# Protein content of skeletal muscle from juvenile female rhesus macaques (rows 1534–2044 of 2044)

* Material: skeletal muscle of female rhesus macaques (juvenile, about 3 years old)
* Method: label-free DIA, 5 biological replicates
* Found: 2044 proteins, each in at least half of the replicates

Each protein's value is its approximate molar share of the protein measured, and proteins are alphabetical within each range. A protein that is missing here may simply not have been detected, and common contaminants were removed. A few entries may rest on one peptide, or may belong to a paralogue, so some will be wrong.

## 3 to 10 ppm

| id | description |
| --- | --- |
| A0A1D5Q0I4 |  |
| A0A1D5Q0P6 |  |
| A0A1D5Q0T7 |  |
| A0A1D5Q209 |  |
| A0A1D5Q547 |  |
| A0A1D5Q5D5 |  |
| A0A1D5Q602 |  |
| A0A1D5Q8Z6 |  |
| A0A1D5Q9F0 |  |
| A0A1D5QB71 |  |
| A0A1D5QBF5 |  |
| A0A1D5QCZ6 |  |
| A0A1D5QDY1 |  |
| A0A1D5QEF1 |  |
| A0A1D5QFW7 |  |
| A0A1D5QG31 |  |
| A0A1D5QJG0 |  |
| A0A1D5QL47 |  |
| A0A1D5QNQ0 |  |
| A0A1D5QPW8 |  |
| A0A1D5QV29 |  |
| A0A1D5QXN2 |  |
| A0A1D5QYM6 |  |
| A0A1D5R0R4 |  |
| A0A1D5R1C2 |  |
| A0A1D5R1J2 |  |
| A0A1D5R3E6 |  |
| A0A1D5R3J7 |  |
| A0A1D5R483 |  |
| A0A1D5R698 |  |
| A0A1D5R6X7 |  |
| A0A1D5R792 |  |
| A0A1D5R9A4 |  |
| A0A1D5RBE4 |  |
| A0A1D5RD87 |  |
| A0A1D5RH44 |  |
| A0A1D5RHG2 |  |
| A0A1D5RJJ7 |  |
| A0A1D5RJN2 |  |
| ABCF1 | ATP binding cassette subfamily F member 1 |
| ABHD10 | Palmitoyl-protein thioesterase ABHD10, mitochondrial |
| ABHD11 | sn-1-specific diacylglycerol lipase ABHD11 |
| ABI3BP | ABI family member 3 binding protein |
| ABLIM1 | Actin-binding LIM protein 1 isoform b |
| ACOT11 | Acyl-CoA thioesterase 11 |
| ACOT9 | Acyl-CoA thioesterase 9 |
| AIMP2 | Aminoacyl tRNA synthase complex-interacting multifunctional protein 2 |
| ALAD | Delta-aminolevulinic acid dehydratase |
| AMPD3 | AMP deaminase |
| ANP32B | Acidic leucine-rich nuclear phosphoprotein 32 family member |
| ANXA1 | Annexin |
| ANXA3 | Annexin |
| AP2A1 | AP-2 complex subunit alpha |
| APEX1 | DNA repair nuclease/redox regulator APEX1 |
| APOH | Beta-2-glycoprotein 1 |
| ARHGAP31 | Rho GTPase activating protein 31 |
| ARID4B | AT-rich interactive domain-containing protein 4B |
| ARPC1B | Actin-related protein 2/3 complex subunit |
| ARPP19 | cAMP-regulated phosphoprotein 19 |
| ASAH1 | Acid ceramidase |
| ASB2 | Ankyrin repeat and SOCS box protein 2 |
| ATIC | Bifunctional purine biosynthesis protein ATIC |
| ATP6V0D1 | V-type proton ATPase subunit |
| ATP6V1E1 | ATPase H+ transporting V1 subunit E1 |
| BPHL | Biphenyl hydrolase like |
| C14H11orf54 | Mediator complex subunit 17 |
| C9 | Complement component C9 |
| CARS2 | Probable cysteine--tRNA ligase, mitochondrial |
| CCDC47 | PAT complex subunit CCDC47 |
| CD44 | CD44 antigen |
| CDNF | Cerebral dopamine neurotrophic factor |
| CHD1 | Chromodomain helicase DNA binding protein 1 |
| CILP | Cartilage intermediate layer protein 1 |
| CLEC3B | C-type lectin domain family 3 member B |
| CLIC1 | Chloride intracellular channel protein |
| CLNS1A | Methylosome subunit pICln |
| CLTCL1 | Clathrin heavy chain |
| CMAS | N-acylneuraminate cytidylyltransferase |
| CMC1 | COX assembly mitochondrial protein |
| COA1 | Cytochrome c oxidase assembly factor 1 |
| COASY | Bifunctional coenzyme A synthase |
| CP | Ceruloplasmin |
| CPNE3 | Copine-3 |
| CRBN | Protein cereblon |
| CUL4A | Cullin-4A |
| CYB5A | Cytochrome b5 |
| DDAH2 | DDAH family member 2, ADMA-independent |
| DDB1 | DNA damage-binding protein 1 |
| DDX19A | RNA helicase |
| DNAJB5 | DnaJ heat shock protein family (Hsp40) member B5 |
| DNAJC11 | DnaJ heat shock protein family (Hsp40) member C11 |
| DPH5 | diphthine methyl ester synthase |
| DPP3 | Dipeptidyl peptidase 3 |
| ECI2 | Delta(3)-Delta(2)-enoyl-CoA isomerase |
| EFEMP1 | EGF-containing fibulin-like extracellular matrix protein 1 |
| EGK_01527 | Ubiquitin-fold modifier-conjugating enzyme 1 |
| EGK_08523 | Medium-chain acyl-CoA ligase ACSF2, mitochondrial |
| EGK_08613 | Carbonic anhydrase |
| EGK_08731 | Signal transducer and activator of transcription |
| EGK_09520 | Gamma-soluble NSF attachment protein |
| EGK_10515 | Tubulin-folding cofactor B |
| EGK_10731 | Basal cell adhesion molecule |
| EGK_10732 | Translocase of outer mitochondrial membrane 40 |
| EGK_11226 | Oxygen-dependent coproporphyrinogen-III oxidase, mitochondrial |
| EGK_11707 | Leucine-rich repeat-containing protein 2 |
| EGK_12054 | Coatomer subunit beta' |
| EGK_12173 | Dynein light intermediate chain |
| EGK_12206 | LIM zinc-binding domain-containing protein |
| EGK_14674 | Small ribosomal subunit protein mS40 |
| EGK_15030 | Muscular LMNA interacting protein |
| EGK_15643 | Phosphopentomutase |
| EGK_16541 | Neurolysin, mitochondrial |
| EGLN1 | hypoxia-inducible factor-proline dioxygenase |
| EHBP1L1 | EH domain-binding protein 1-like protein 1 |
| EIF3B | Eukaryotic translation initiation factor 3 subunit B |
| EIF3D | Eukaryotic translation initiation factor 3 subunit D |
| EIF3I | Eukaryotic translation initiation factor 3 subunit I |
| EIF5B | Eukaryotic translation initiation factor 5B |
| EMC1 | ER membrane protein complex subunit 1 |
| F6PUT7 |  |
| F6QEV3 |  |
| F6QL03 |  |
| F6R6S3 |  |
| F6RV68 |  |
| F6RYI5 |  |
| F6SHW5 |  |
| F6SPM3 | 39S ribosomal protein L18, mitochondrial |
| F6T0E0 |  |
| F6T360 |  |
| F6TAX3 |  |
| F6U188 |  |
| F6UQX2 |  |
| F6V0W6 |  |
| F6V6S9 |  |
| F6WTT7 |  |
| F6XR95 |  |
| F6Z2X9 |  |
| F6ZLW0 |  |
| F7A945 |  |
| F7AD80 |  |
| F7BA16 |  |
| F7BKH1 |  |
| F7BU12 |  |
| F7CLE6 |  |
| F7FGZ9 |  |
| F7GME2 |  |
| F7GZV9 |  |
| F7H0R2 |  |
| F7HCD8 |  |
| F7HET5 |  |
| F7HGX9 |  |
| F7HH64 |  |
| F7HK90 |  |
| F7HQ21 |  |
| FAM114A1 | Family with sequence similarity 114 member A1 |
| FAM210A | Protein FAM210A |
| FBLN1 | Fibulin-1 |
| FBXO40 | F-box protein 40 |
| FERMT2 | Fermitin family homolog 2 isoform 2 |
| FLII | Protein flightless-1 homolog |
| FMOD | Fibromodulin |
| FN1 | Fibronectin |
| FUBP1 | Far upstream element-binding protein 1 |
| G6PC3 | Glucose-6-phosphatase |
| GART | Trifunctional purine biosynthetic protein adenosine-3 |
| GATSL2 | Cytosolic arginine sensor for mTORC1 subunit 2 |
| GCN1 | GCN1 activator of EIF2AK4 |
| GFM1 | Elongation factor G, mitochondrial |
| GIMAP4 | GTPase, IMAP family member 4 |
| GNB1 | Guanine nucleotide-binding protein G(I)/G(S)/G(T) subunit beta-1 |
| GPCPD1 | Glycerophosphocholine phosphodiesterase GPCPD1 |
| GSPT1 | G1 to S phase transition 1 |
| GSTT1 | glutathione transferase |
| H9FPF5 |  |
| H9FRU4 |  |
| HEBP2 | Heme-binding protein 2 |
| HNRNPL | Heteroous nuclear ribonucleoprotein L |
| HOOK3 | Protein Hook homolog 3 |
| HPRT1 | Hypoxanthine phosphoribosyltransferase |
| HSPH1 | Heat shock protein 105 kDa |
| HTRA2 | Serine protease HTRA2, mitochondrial |
| ICMT | Protein-S-isoprenylcysteine O-methyltransferase |
| IPO4 | Importin 4 |
| IQGAP1 | Ras GTPase-activating-like protein IQGAP1 |
| ITGA1 | Integrin alpha-1 |
| ITIH1 | Inter-alpha-trypsin inhibitor heavy chain H1 |
| ITIH5 | Inter-alpha-trypsin inhibitor heavy chain 5 |
| ITM2B | Integral membrane protein 2 |
| KIF5B | Kinesin-like protein |
| KRAS | small monomeric GTPase |
| KYAT3 | Kynurenine--oxoglutarate transaminase 3 |
| LAMA4 | Laminin subunit alpha-4 |
| LGALSL | Galectin |
| LHPP | Phospholysine phosphohistidine inorganic pyrophosphate phosphatase |
| LIPE | Hormone-sensitive lipase |
| LMOD1 | Leiomodin-1 |
| LZIC | Protein LZIC |
| MAP7D1 | MAP7 domain-containing protein 1 |
| MAPT | Microtubule-associated protein |
| MBD3 | Cytochrome b-c1 complex subunit 10 |
| MBNL1 | Muscleblind like splicing regulator 1 |
| ME2 | Malic enzyme |
| METAP1 | Methionine aminopeptidase |
| MMUT | Methylmalonyl-CoA mutase, mitochondrial |
| MOCS2 | Molybdopterin synthase sulfur carrier subunit |
| MRPL1 | Large ribosomal subunit protein uL1m |
| MRPL44 | Large ribosomal subunit protein mL44 |
| MRPS24 | Upregulator of cell proliferation |
| MRPS27 | Small ribosomal subunit protein mS27 |
| MSI2 | RNA-binding protein Musashi homolog 2 |
| MSRB3 | L-methionine (R)-S-oxide reductase |
| ND4 | NADH-ubiquinone oxidoreductase chain 4 |
| NDUFAF3 | NADH dehydrogenase [ubiquinone] 1 alpha subcomplex assembly factor 3 |
| NGLY1 | Peptide-N(4)-(N-acetyl-beta-glucosaminyl)asparagine amidase |
| NMRAL1 | NmrA-like family domain-containing protein 1 |
| NT5C2 | Cytosolic purine 5'-nucleotidase |
| NTMT1 | N-terminal Xaa-Pro-Lys N-methyltransferase 1 |
| NUDCD2 | NudC domain-containing protein 2 |
| OARD1 | ADP-ribose glycohydrolase OARD1 |
| OTUD6B | ubiquitinyl hydrolase 1 |
| PDK2 | Protein-serine/threonine kinase |
| PDPR | Pyruvate dehydrogenase phosphatase regulatory subunit, mitochondrial |
| PECR | Peroxisomal trans-2-enoyl-CoA reductase |
| PEPD | Xaa-Pro dipeptidase |
| PGM2L1 | Glucose 1,6-bisphosphate synthase |
| PITHD1 | PITH domain-containing protein 1 |
| PITPNB | Phosphatidylinositol transfer protein beta isoform |
| PITRM1 | Presequence protease, mitochondrial |
| PLEKHF1 | Pleckstrin homology domain-containing family F member 1 |
| PLIN5 | Perilipin |
| PPOX | Protoporphyrinogen oxidase |
| PPP1CA | Serine/threonine-protein phosphatase |
| PPP1R1B | Protein phosphatase 1 regulatory subunit 1B |
| PPP2R5A | Serine/threonine-protein phosphatase 2A 56 kDa regulatory subunit |
| PRAF2 | PRA1 family protein |
| PRKDC | DNA-dependent protein kinase catalytic subunit |
| PRPS1 | Ribose-phosphate pyrophosphokinase 1 |
| PRXL2A | Peroxiredoxin-like 2A |
| PSMC4 | 26S proteasome regulatory subunit 6B |
| PSMD3 | 26S proteasome non-ATPase regulatory subunit 3 |
| PTBP1 | Polypyrimidine tract-binding protein 1 |
| PTGIS | Prostacyclin synthase |
| PTRHD1 | peptidyl-tRNA hydrolase |
| RAB44 | RAB44, member RAS onco family |
| RALY | RALY heteroous nuclear ribonucleoprotein |
| RASA4 | Ras GTPase-activating protein 4 isoform 1 |
| RBKS | Ribokinase |
| RBP4 | Retinol-binding protein 4 |
| RCC1 | Regulator of chromosome condensation |
| RHOC | Rho-related GTP-binding protein RhoC |
| RPIA | Ribose-5-phosphate isomerase |
| RPL3L | 60S ribosomal protein L3-like |
| SCP2 | Sterol carrier protein 2 |
| SEC22B | Vesicle-trafficking protein SEC22b |
| SEC61G | Protein transport protein Sec61 subunit gamma |
| SENP8 | Sentrin-specific protease 8 |
| SERPINB1 | Leukocyte elastase inhibitor |
| SETD3 | protein-histidine N-methyltransferase |
| SFXN4 | Sideroflexin 4 |
| SH3GLB1 | Endophilin-B1 |
| SHMT2 | Serine hydroxymethyltransferase |
| SLC25A24 | Mitochondrial adenyl nucleotide antiporter SLC25A24 |
| SLC27A1 | Arachidonate--CoA ligase |
| SMAD3 | Mothers against decapentaplegic homolog |
| SMTN | Smoothelin |
| SMYD5 | Protein-lysine N-trimethyltransferase SMYD5 |
| SNRPD3 | Small nuclear ribonucleoprotein Sm D3 |
| SNX27 | Sorting nexin-27 |
| SRP9 | Signal recognition particle 9 kDa protein |
| STRN3 | Striatin-3 |
| STUB1 | E3 ubiquitin-protein ligase CHIP |
| STXBP3 | Syntaxin-binding protein 3 |
| SWAP70 | Switch-associated protein 70 |
| SYNE2 | Nesprin-2 |
| THOP1 | Thimet oligopeptidase |
| THTPA | Thiamine-triphosphatase |
| TIMM44 | Mitochondrial import inner membrane translocase subunit TIM44 |
| TINF2 | Ubiquitin-like protein NEDD8 |
| TKT | Transketolase |
| TLN1 | Talin 1 |
| TMED1 | Transmembrane p24 trafficking protein 1 |
| TNS1 | Tensin-1 |
| TNXB | Tenascin XB |
| TOMM22 | Mitochondrial import receptor subunit TOM22 homolog |
| TOMM5 | Mitochondrial import receptor subunit TOM5 homolog isoform 1 |
| TOR1AIP1 | Torsin-1A-interacting protein 1 |
| TSFM | Elongation factor Ts, mitochondrial |
| TSG101 | Tumor susceptibility 101 |
| TSN | Translin |
| TXLNB | Taxilin beta |
| UBAP2L | Ubiquitin associated protein 2 like |
| UBE2G1 | Ubiquitin-conjugating enzyme E2 G1 |
| UBFD1 | Ubiquitin domain-containing protein UBFD1 |
| UBL5 | Ubiquitin-like protein 5 |
| UBQLN1 | Ubiquilin 1 |
| UFL1 | E3 UFM1-protein ligase 1 |
| USP47 | Ubiquitin carboxyl-terminal hydrolase 47 |
| USP7 | Ubiquitin carboxyl-terminal hydrolase 7 |
| VARS1 | Valine--tRNA ligase |
| VPS13A | Vacuolar protein sorting 13 homolog A |
| VPS13C | Vacuolar protein sorting 13 homolog C |
| VPS24 | Charged multivesicular body protein 3 isoform 1 |
| VTN | Vitronectin |
| XPNPEP1 | Xaa-Pro aminopeptidase 1 |
| XPO1 | Exportin-1 |
| XRCC6 | X-ray repair cross-complementing protein 6 |
| YWHAH | 14-3-3 protein eta |

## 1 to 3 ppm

| gene or accession | description |
| --- | --- |
| A0A0H4LVA9 | Immunglobulin light chain variable region |
| A0A1D5Q131 |  |
| A0A1D5Q2M3 |  |
| A0A1D5Q5U2 |  |
| A0A1D5Q845 |  |
| A0A1D5Q938 |  |
| A0A1D5Q9P4 |  |
| A0A1D5QAT5 |  |
| A0A1D5QAW8 |  |
| A0A1D5QCZ2 |  |
| A0A1D5QD61 |  |
| A0A1D5QIR6 |  |
| A0A1D5QNR4 |  |
| A0A1D5QQ90 |  |
| A0A1D5QQR3 |  |
| A0A1D5QR95 |  |
| A0A1D5QRF5 |  |
| A0A1D5QU76 | Enolase-phosphatase 1 |
| A0A1D5QUJ1 |  |
| A0A1D5QVC7 |  |
| A0A1D5QVV4 |  |
| A0A1D5QW25 |  |
| A0A1D5QYT5 |  |
| A0A1D5QZE4 |  |
| A0A1D5QZN6 |  |
| A0A1D5R8E2 |  |
| A0A1D5R9F9 |  |
| A0A1D5RBV9 |  |
| A0A1D5RCT4 |  |
| A0A1D5REH6 |  |
| A0A1D5RFM4 |  |
| A0A1D5RGV4 |  |
| A0A1D5RKW4 |  |
| ABHD16A | Phosphatidylserine lipase ABHD16A |
| ACAA1 | Acetyl-CoA acyltransferase 1 |
| ACSS2 | Acetyl-coenzyme A synthetase, cytoplasmic |
| ADPRH | ADP-ribosylhydrolase ARH1 |
| AFM | Afamin |
| AKT2 | non-specific serine/threonine protein kinase |
| ANKRD10 | Ankyrin repeat domain 10 |
| AP2B1 | AP complex subunit beta |
| APPL1 | DCC-interacting protein 13-alpha |
| ARHGAP18 | Rho GTPase-activating protein 18 |
| ARMT1 | Sugar phosphate phosphatase |
| ASB16 | Ankyrin repeat and SOCS box containing 16 |
| ASPA | Aspartoacylase |
| ATP6V1C1 | V-type proton ATPase subunit C |
| AUP1 | Lipid droplet-regulating VLDL assembly factor AUP1 |
| BGN | Biglycan |
| C4BPA | C4b-binding protein alpha chain |
| C9H10orf71 | Chromosome 9 C10orf71 homolog |
| CCDC22 | Coiled-coil domain-containing protein 22 |
| CD55 | Complement decay-accelerating factor |
| CENPV | Centromere protein V |
| COL5A3 | Collagen type V alpha 3 chain |
| COPB1 | Coatomer subunit beta |
| CRADD | Death domain-containing protein CRADD |
| CYRIB | CYFIP related Rac1 interactor B |
| D2HGDH | D-2-hydroxyglutarate dehydrogenase, mitochondrial |
| DCAF8 | Peroxisomal biogenesis factor 19 |
| DCTN4 | Dynactin subunit 4 |
| DEPTOR | DEP domain-containing mTOR-interacting protein |
| DKC1 | H/ACA ribonucleoprotein complex subunit DKC1 |
| DNASE1L1 | Deoxyribonuclease |
| DPP9 | dipeptidyl-peptidase IV |
| EEA1 | Early endosome antigen 1 |
| EGK_00342 | Ubiquitin carboxyl-terminal hydrolase 48 |
| EGK_00495 | KH domain-containing, RNA-binding, signal transduction-associated protein 1 |
| EGK_03765 | Integrin alpha-7 |
| EGK_04498 | Xin actin binding repeat containing 2 |
| EGK_05097 | Vitellogenin domain-containing protein |
| EGK_07577 | Phospholipid-transporting ATPase |
| EGK_08755 | Cytochrome c oxidase assembly factor 3 |
| EGK_09484 | DCN1-like protein |
| EGK_12329 | Tryptase alpha-1 |
| EGK_14738 | Complement factor B |
| EGK_17719 | DnaJ-like protein subfamily A member 4 |
| EGK_18884 | Ankyrin-1 |
| EGK_20131 | Transforming acidic coiled-coil-containing protein C-terminal domain-containing protein |
| EGK_20445 | non-specific serine/threonine protein kinase |
| EGK_21395 | Ig-like domain-containing protein |
| EPHX2 | Bifunctional epoxide hydrolase 2 |
| EPS15L1 | Epidermal growth factor receptor pathway substrate 15 like 1 |
| ERAP1 | Aminopeptidase |
| ERGIC1 | Endoplasmic reticulum-Golgi intermediate compartment protein |
| ESYT1 | Extended synaptotagmin-1 |
| ESYT2 | Extended synaptotagmin-2 |
| F6Q0L1 |  |
| F6U8Z4 |  |
| F6V332 |  |
| F6W1Y8 |  |
| F6W8T6 |  |
| F7AX91 |  |
| F7BR59 |  |
| F7DTM2 |  |
| F7ESV5 |  |
| F7FG46 | Thioredoxin domain-containing protein 12 |
| F7FKY6 |  |
| F7FQQ0 |  |
| F7GF55 |  |
| F7GLR3 |  |
| F7GSE6 |  |
| F7GX08 |  |
| F7H5B5 |  |
| F7HTN4 |  |
| G7N9A1 |  |
| G7NSK0 |  |
| GABARAPL2 | Gamma-aminobutyric acid receptor-associated protein-like 2 |
| GALK1 | Galactokinase |
| GAPVD1 | GTPase-activating protein and VPS9 domain-containing protein 1 |
| GCLM | Glutamate--cysteine ligase regulatory subunit |
| GMPPA | Mannose-1-phosphate guanylyltransferase regulatory subunit alpha |
| GSK3B | Glycogen synthase kinase-3 beta |
| H1-10 | H1.10 linker histone |
| HEXB | Beta-hexosaminidase |
| HK2 | Hexokinase-2 |
| HMGCL | Hydroxymethylglutaryl-CoA lyase, mitochondrial |
| HRAS | small monomeric GTPase |
| HSD17B11 | Estradiol 17-beta-dehydrogenase 11 |
| HSPBP1 | Hsp70-binding protein 1 |
| HUWE1 | E3 ubiquitin-protein ligase HUWE1 |
| IL18 | Interleukin-18 |
| ITIH2 | Inter-alpha-trypsin inhibitor heavy chain 2 |
| KNG1 | Kininogen 1 |
| KTN1 | Kinectin isoform a |
| LARS2 | leucine--tRNA ligase |
| LIMCH1 | LIM and calponin homology domains 1 |
| LOC100425930 | Tryptase delta 1 |
| LRRD1 | Leucine-rich repeat and death domain-containing protein 1 |
| MESD | LRP chaperone MESD |
| MPDU1 | Mannose-P-dolichol utilization defect 1 protein |
| MRI1 | Methylthioribose-1-phosphate isomerase |
| MRPL13 | Large ribosomal subunit protein uL13m |
| MRPL14 | Large ribosomal subunit protein uL14m |
| MRPL49 | Large ribosomal subunit protein mL49 |
| MRPS17 | Small ribosomal subunit protein uS17m |
| MRPS35 | 28S ribosomal protein S35, mitochondrial isoform 1 |
| MTM1 | Myotubularin |
| NDUFAF8 | NADH:ubiquinone oxidoreductase complex assembly factor 8 |
| NEK9 | Serine/threonine-protein kinase Nek9 |
| NHLRC2 | NHL repeat-containing protein 2 |
| NRDC | Nardilysin convertase |
| NUDT9 | ADP-ribose pyrophosphatase, mitochondrial |
| PARP6 | Pyruvate kinase |
| PARVB | Parvin beta |
| PGM3 | Phosphoacetylglucosamine mutase |
| PIP4K2B | 1-phosphatidylinositol-5-phosphate 4-kinase |
| PLEKHF2 | Pleckstrin homology domain-containing family F member 2 |
| PPM1B | Protein phosphatase 1B |
| PPP2R5E | Serine/threonine-protein phosphatase 2A 56 kDa regulatory subunit |
| PPP6C | Serine/threonine-protein phosphatase |
| PRKRA | Protein activator of interferon induced protein kinase EIF2AK2 |
| PTP4A2 | protein-tyrosine-phosphatase |
| PTPMT1 | Phosphatidylglycerophosphatase and protein-tyrosine phosphatase 1 |
| PURB | Purine rich element binding protein B |
| RANBP1 | Ran-specific GTPase-activating protein |
| RHOT1 | Mitochondrial Rho GTPase |
| ROCK2 | Rho-associated protein kinase |
| SAFB | Scaffold attachment factor B |
| SARS2 | Serine--tRNA ligase, mitochondrial |
| SCARF2 | Kelch-like protein 22 |
| SCFD1 | Sec1 family domain-containing protein 1 |
| SCO1 | Protein SCO1 homolog, mitochondrial |
| SEC24C | SEC24 homolog C, COPII coat complex component |
| SEPTIN9 | Septin 9 |
| SERPINB9 | Serpin B9 |
| SERPINH1 | Serpin H1 |
| SHOC2 | Leucine-rich repeat protein SHOC-2 |
| SHROOM2 | Shroom family member 2 |
| SLC16A3 | Solute carrier family 16 member 3 |
| SMYD2 | N-lysine methyltransferase SMYD2 |
| SNX5 | Sorting nexin 5 |
| SUN2 | SUN domain-containing protein 2 isoform b |
| SYNC | Syncoilin, intermediate filament protein |
| TACO1 | Translational activator of cytochrome c oxidase 1 |
| TATDN1 | Deoxyribonuclease TATDN1 |
| TBCE | Tubulin-specific chaperone E |
| TGFB1I1 | Transforming growth factor beta-1-induced transcript 1 protein |
| THYN1 | Thymocyte nuclear protein 1 |
| TPRKB | EKC/KEOPS complex subunit TPRKB |
| TRNT1 | CCA tRNA nucleotidyltransferase 1, mitochondrial |
| USP13 | Ubiquitin carboxyl-terminal hydrolase |
| USP15 | Ubiquitin carboxyl-terminal hydrolase |
| VPS28 | Vacuolar protein sorting-associated protein 28 homolog |
| VWA8 | von Willebrand factor A domain-containing protein 8 |
| VWF | von Willebrand factor |

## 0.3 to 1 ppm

| id | description |
| --- | --- |
| A0A1D5QS11 |  |
| A0A1D5R3A1 |  |
| AP4S1 | AP complex subunit sigma |
| DHX15 | ATP-dependent RNA helicase DHX15 |
| EGK_02151 | ATP-binding cassette sub-family B member 10, mitochondrial |
| EGK_06745 | Malic enzyme |
| EGK_11058 | NADP-retinol dehydrogenase |
| EGK_12965 | AP-1 complex subunit gamma |
| EGK_19765 | small monomeric GTPase |
| GOLT1B | Golgi transport 1B |
| LOC722485 | Aldo-keto reductase family 1 member C8 |
| OSTF1 | Osteoclast-stimulating factor 1 |
| PIR | Pirin |
| PRPF8 | Pre-mRNA-processing-splicing factor 8 |
| SKIC3 | Superkiller complex protein 3 |
| TTC38 | Tetratricopeptide repeat protein 38 |
| UPF1 | Regulator of nonsense transcripts 1 |
| ZER1 | Protein zer-1 homolog |